**LSR Lipolysis-stimulated lipoprotein receptor in Homo sapiens (entries 1 to 208 of 624)**

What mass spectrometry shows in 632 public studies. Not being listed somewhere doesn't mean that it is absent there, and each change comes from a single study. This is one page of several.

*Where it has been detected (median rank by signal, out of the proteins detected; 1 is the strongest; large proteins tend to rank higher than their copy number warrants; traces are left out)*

  pancreatic stroma [#310 of 5300 (1 study)]
  tear fluid and conjunctival cells [#230 of 1100 (1 study)]
  SU.86.86 cells [#780 of 7900 (1 study)]
  breast milk [#140 of 270 (2 studies, 47 to 240)]
  induced hepatocytes [#680 of 5900 (1 study)]
  amniotic fluid [#380 of 1700 (2 studies, 360 to 410)]
  tear fluid [#450 of 2400 (7 studies, 220 to 1800)]
  sweat [#340 of 920 (2 studies, 330 to 350)]
  3D intestinal model [#380 of 1100 (1 study)]
  NCI-H660 cells [#1100 of 9500 (1 study)]
  Calu-3 cells [#1100 of 7400 (2 studies, 910 to 1200)]
  exocrine pancreas parenchyma [#950 of 5900 (1 study)]
  trophectoderm-like cells [#1200 of 8600 (1 study)]
  jejunal enteroids [#1100 of 6700 (1 study)]
  A431 cells [#1200 of 7900 (3 studies, 1200 to 1400)]
  LS180 cells [#1400 of 11000 (1 study)]
  colon goblet cells [#1200 of 6800 (1 study)]
  urothelial tumoroids [#900 of 3800 (1 study)]
  NIH:OVCAR-3 cells [#1100 of 4900 (1 study)]
  HCT-15 cells [#1200 of 5900 (2 studies, 920 to 1400)]
  aqueous humor [#570 of 1400 (2 studies, 540 to 600)]
  intestinal organoid monolayers (Homo sapiens with microbial community) [#1300 of 6300 (1 study)]
  AGS cells [#1200 of 5300 (3 studies, 950 to 1400)]
  colorectal adenoma [#1200 of 5200 (2 studies, 1100 to 1300)]
  HT-29 cells [#1400 of 7100 (6 studies, 1200 to 2100)]
  SW1463 cells [#1600 of 8600 (1 study)]
  urothelial tumor cells [#1000 of 3700 (1 study)]
  Calu-3 cells (Homo sapiens with Severe acute respiratory syndrome coronavirus 2) [#1500 of 7400 (4 studies, 950 to 1600)]
  1411H cells [#800 of 2100 (1 study)]
  KYSE-270 cells [#1600 of 8300 (1 study)]
  enteroids [#1500 of 6300 (1 study)]
  CaOV3 cells [#1300 of 5000 (1 study)]
  cerebrospinal fluid [#660 of 1200 (7 studies, 460 to 860)]
  NCM460 cells [#680 of 1300 (1 study)]
  KM12 cells [#1400 of 5500 (2 studies, 1300 to 1500)]
  bronchial epithelial cells [#1300 of 4600 (2 studies, 490 to 2100)]
  prostate cancer cells [#1800 of 8400 (2 studies, 1500 to 2000)]
  Ishikawa cells [#1600 of 6800 (1 study)]
  Flp-In T-REx 293 cells [#1800 of 8300 (1 study)]
  bronchial epithelial cells (Homo sapiens with Severe acute respiratory syndrome coronavirus 2) [#1400 of 5400 (1 study)]
  SW480 and SW620 cells [#1200 of 3700 (1 study)]
  KM12L4a cells [#1500 of 5600 (1 study)]
  hESC-derived organoids [#1700 of 7200 (1 study)]
  iPSC-derived retinal pigment epithelium [#1800 of 7600 (1 study)]
  OVCAR-3 cells [#1800 of 7300 (3 studies, 960 to 2400)]
  EGI-1 cells [#1600 of 5800 (1 study)]
  MKN45 cells [#1000 of 2400 (1 study)]
  patient-derived tumoroids [#1700 of 6600 (1 study)]
  MDA-MB-468 cells [#1700 of 6700 (3 studies, 1400 to 1800)]
  LS174T cells [#1500 of 4700 (2 studies, 1300 to 1600)]
  pancreatic neuroendocrine neoplasm [#1800 of 7000 (1 study)]
  JHOC-5 cells [#1800 of 6900 (2 studies, 1100 to 2500)]
  RMG-1 cells [#1100 of 2500 (1 study)]
  COR-L24 cells [#2000 of 8500 (1 study)]
  3D intestinal model (Homo sapiens with Entamoeba histolytica) [#780 of 1200 (1 study)]
  HCT116 cells [#1600 of 5400 (30 studies, middle half 1500 to 1900)]
  semen [#800 of 1300 (2 studies, 420 to 1200)]
  stem cell-derived islets [#1600 of 4700 (1 study)]
  prostate tumor orthograft (Homo sapiens with Mus musculus) [#1200 of 3000 (1 study)]
  LNCaP AI cells [#1900 of 6700 (1 study)]
  NUGC-4 cells [#1100 of 2300 (1 study)]
  gastric cancer cell lines [#2000 of 7500 (1 study)]
  induced pluripotent stem cells [#2000 of 7500 (16 studies, middle half 1600 to 2500)]
  OE33 cells [#1600 of 4600 (2 studies, 860 to 2300)]
  colon organoids [#1700 of 5400 (2 studies, 1200 to 2200)]
  JSQ-3 cells [#1300 of 3300 (1 study)]
  epithelium overlying fibroblastic foci [#1200 of 2500 (1 study)]
  bronchial epithelial cells (Homo sapiens with Severe acute respiratory syndrome-related coronavirus) [#1700 of 5400 (1 study)]
  LS1034 cells [#2100 of 7900 (1 study)]
  SNU-C5 cells (Homo sapiens with Escherichia coli) [#2300 of 9100 (1 study)]
  uterine fluid [#1200 of 2400 (1 study)]
  Huh7 cells (Homo sapiens with SARS coronavirus) [#1900 of 6500 (1 study)]
  SCC61 cells [#1400 of 3300 (1 study)]
  intestine [#1200 of 2400 (2 studies, 1100 to 1200)]
  Caco-2 cells [#1700 of 4900 (6 studies, 1400 to 3300)]
  exocrine pancreas [#1800 of 5800 (2 studies, 1800 to 1900)]
  EBC-1 cells [#2100 of 7100 (1 study)]
  embryonic stem cells [#2100 of 7100 (6 studies, 1200 to 3400)]
  esophagus [#1900 of 5900 (2 studies, 1600 to 2200)]
  small airway [#1300 of 2600 (1 study)]
  HPAC cells [#1200 of 2400 (3 studies, 950 to 2100)]
  kidney tubules [#1800 of 5000 (1 study)]
  SNU-C5 cells [#2200 of 8000 (1 study)]
  honeycomb cyst airway [#1500 of 3500 (1 study)]
  prostate cancer organoids [#2100 of 7100 (1 study)]
  LNCaP cells [#2000 of 6000 (7 studies, 780 to 3200)]
  DLD-1 cells [#1600 of 3800 (9 studies, middle half 1500 to 1600)]
  CHLA-266 cells [#1300 of 2700 (1 study)]
  jejunal enterocytes [#2000 of 6200 (1 study)]
  pancreatic islets [#1800 of 4700 (3 studies, 1500 to 2100)]
  SW480 cells [#2100 of 6700 (8 studies, middle half 1600 to 2800)]
  pancreas [#1900 of 5400 (4 studies, 880 to 2500)]
  KM12C cells [#2200 of 6800 (1 study)]
  nasal mucosa [#1700 of 4000 (1 study)]
  jejunal mucosa [#2100 of 6400 (1 study)]
  OE19 cells [#1500 of 3200 (1 study)]
  Huh7 cells [#2300 of 7400 (9 studies, middle half 1900 to 2800)]
  T-REx-293 cells [#2500 of 8900 (1 study)]
  HEK293 cells [#2200 of 6800 (28 studies, middle half 1700 to 3000)]
  liver spheroids [#2100 of 5900 (1 study)]
  iPSC-derived cardiomyocyte differentiation culture [#1800 of 4400 (1 study)]
  DU145 cells [#2200 of 6200 (2 studies, 1800 to 2500)]
  breast tumor [#1900 of 4700 (4 studies, 1200 to 2200)]
  colon [#1800 of 4400 (5 studies, 1400 to 2900)]
  22Rv1 cells [#2100 of 5600 (6 studies, 1800 to 3200)]
  colorectal cancer organoids [#2200 of 6200 (3 studies, 1200 to 2900)]
  hepatocytes [#1800 of 4100 (7 studies, 1200 to 2100)]
  MCF10A cells [#2300 of 6800 (6 studies, 880 to 2700)]
  transplanted colon organoids [#2000 of 4700 (1 study)]
  LPS141 cells [#2300 of 6600 (1 study)]
  hepatocyte spheroids [#1600 of 3200 (3 studies, 1600 to 2000)]
  pancreatic cancer cell lines [#1700 of 3500 (1 study)]
  pancreatic tumor epithelium [#1600 of 3200 (1 study)]
  urine [#1300 of 2100 (4 studies, 1100 to 1500)]
  primary hepatocytes [#2100 of 5400 (2 studies, 2100 to 2200)]
  OECM-1 cells [#2400 of 6700 (1 study)]
  HepG2 cells [#2400 of 6700 (17 studies, middle half 1800 to 2500)]
  N/TERT-1 keratinocytes [#2400 of 6900 (1 study)]
  VL-17A cells [#2300 of 6100 (1 study)]
  liver metastasis [#2500 of 7000 (1 study)]
  ovarian tumor [#2500 of 7300 (3 studies, 2200 to 2600)]
  cultured cancer cells [#2700 of 8300 (1 study)]
  NCI-H2030 cells [#2200 of 5600 (2 studies, 2200 to 2300)]
  GP2d cells [#2400 of 6200 (1 study)]
  MCF-7 cells [#2200 of 5400 (23 studies, middle half 1900 to 2700)]
  lung tumor [#2500 of 6800 (2 studies, 2000 to 3000)]
  SW48 cells [#1800 of 3400 (1 study)]
  colon cancer cells [#2400 of 6100 (1 study)]
  trophoblast stem cells [#2200 of 5200 (2 studies, 2000 to 2400)]
  limbal epithelial stem cells [#2000 of 4100 (1 study)]
  PSN1 cells [#2900 of 8900 (1 study)]
  OVSAHO cells [#2200 of 5000 (1 study)]
  Hep3B2.1-7 cells [#2500 of 6600 (1 study)]
  Huh7 cells (Homo sapiens with MERS coronavirus) [#2500 of 6900 (1 study)]
  SK-MEL-2 cells [#2500 of 6600 (1 study)]
  iPSC-derived midbrain progenitor cells [#2500 of 6700 (1 study)]
  Caco-2 cells (Homo sapiens with Severe acute respiratory syndrome coronavirus 2) [#2200 of 5100 (4 studies, 1400 to 3000)]
  RERF-LC-KJ cells [#1800 of 3300 (1 study)]
  PEO1 cells [#2500 of 6300 (1 study)]
  sputum [#1400 of 2000 (1 study)]
  cervical squamous cell carcinoma cells [#2500 of 6300 (1 study)]
  BT-20 cells [#2800 of 8100 (1 study)]
  pancreatic cancer cells [#2200 of 5100 (2 studies, 2000 to 2400)]
  bronchoalveolar lavage fluid [#1800 of 3300 (2 studies, 400 to 3200)]
  HaCaT cells [#2700 of 7500 (4 studies, 2100 to 3100)]
  TT cells [#2800 of 8100 (1 study)]
  pancreatic duct-like organoids [#2300 of 5200 (2 studies, 2200 to 2400)]
  germinal vesicle oocytes [#2500 of 6000 (1 study)]
  embryoid bodies [#2700 of 7200 (1 study)]
  BeWo b30 cells [#2000 of 4000 (1 study)]
  tumor [#2500 of 6200 (1 study)]
  KM12SM cells [#2600 of 6700 (1 study)]
  IGROV1 cells [#2300 of 5200 (1 study)]
  SW620 cells [#2700 of 6700 (4 studies, 1900 to 3600)]
  451Lu cells [#2100 of 4000 (1 study)]
  HPAF-II cells [#2000 of 3800 (2 studies, 1400 to 2600)]
  BT-474 cells [#2900 of 8000 (2 studies, 2900 to 3000)]
  craniopharyngioma [#2400 of 5300 (1 study)]
  H9 embryonic stem cells [#2200 of 4600 (1 study)]
  Ramos cells [#2700 of 6600 (3 studies, 2700 to 3600)]
  HAP1 cells [#2800 of 7100 (10 studies, middle half 2200 to 3000)]
  breast [#2500 of 5900 (1 study)]
  HGEK-16 gingival keratinocytes (Homo sapiens with Aggregatibacter aphrophilus) [#1900 of 3300 (1 study)]
  proximal tubular epithelial cells [#2700 of 6400 (1 study)]
  lung [#2900 of 7300 (4 studies, 2100 to 4300)]
  metastatic pancreatic ductal adenocarcinoma tumor [#2800 of 7000 (1 study)]
  HEK293 Flp-In cells [#3100 of 8400 (1 study)]
  U2OS cells [#2900 of 7400 (9 studies, middle half 2800 to 3700)]
  HUVEC-CS cells [#2600 of 5900 (1 study)]
  T47D cells [#2600 of 5900 (3 studies, 2100 to 3300)]
  hepatocyte-like cells [#2000 of 3300 (1 study)]
  luminal progenitor cells [#2600 of 5800 (1 study)]
  bile duct [#2400 of 4600 (1 study)]
  JJN-3 cells [#3200 of 8400 (1 study)]
  PC-3 cells [#2900 of 6900 (5 studies, 1300 to 4300)]
  ovarian carcinoma [#2300 of 4400 (1 study)]
  BxPC-3 cells [#2100 of 3400 (2 studies, 2000 to 2100)]
  skin [#2100 of 3400 (1 study)]
  endometrium [#2300 of 4000 (1 study)]
  Capan-2 cells [#2500 of 4900 (1 study)]
  colorectal tumor [#2800 of 6100 (3 studies, 2400 to 3400)]
  ChiPS4 cells [#2200 of 3900 (1 study)]
  HEK293T cells [#3100 of 7000 (22 studies, middle half 2600 to 3500)]
  liver [#2500 of 4800 (14 studies, middle half 2300 to 2900)]
  cancer cell lines [#3100 of 6900 (2 studies, 2500 to 3600)]
  retinal pigment epithelium [#3100 of 7100 (1 study)]
  H441 cells [#3200 of 7600 (3 studies, 2100 to 3500)]
  HaCaT cells (Homo sapiens with Human alphaherpesvirus 1) [#3000 of 6600 (1 study)]
  H226 cells [#2100 of 3100 (1 study)]
  SQ20B cells [#2100 of 3200 (1 study)]
  Panc 10.05 cells [#2800 of 5500 (1 study)]
  oral squamous cell carcinoma [#2500 of 4600 (1 study)]
  HGEK-16 gingival keratinocytes (Homo sapiens with Aggregatibacter actinomycetemcomitans) [#2200 of 3300 (1 study)]
  MCF7 and T47D cells [#3300 of 7400 (1 study)]
  HEK293A cells [#2500 of 4400 (1 study)]
  iPSC-derived neurons [#3100 of 6300 (2 studies, 2300 to 3800)]
  A431/CCKBR cells [#2300 of 3500 (1 study)]
  kidney organoids [#2500 of 4200 (1 study)]
  bladder cancer cell lines [#2700 of 4900 (1 study)]
  melanoma cells [#3400 of 7400 (1 study)]
  Huh7 cells (Homo sapiens with Severe acute respiratory syndrome coronavirus 2) [#3000 of 5900 (2 studies, 1600 to 4500)]
  keratinocytes [#2600 of 4300 (3 studies, 1200 to 2800)]
  granulosa cells [#3000 of 5700 (1 study)]
  MM.1S cells [#3300 of 6800 (5 studies, 2600 to 3300)]
  iPSC-derived cardiac cells [#3300 of 6800 (1 study)]
  urothelial cells [#3500 of 7500 (1 study)]
  Flp-In 293 cells [#3600 of 7700 (1 study)]
  nasal epithelium ALI culture (Homo sapiens with Severe acute respiratory syndrome coronavirus 2) [#2700 of 4300 (1 study)]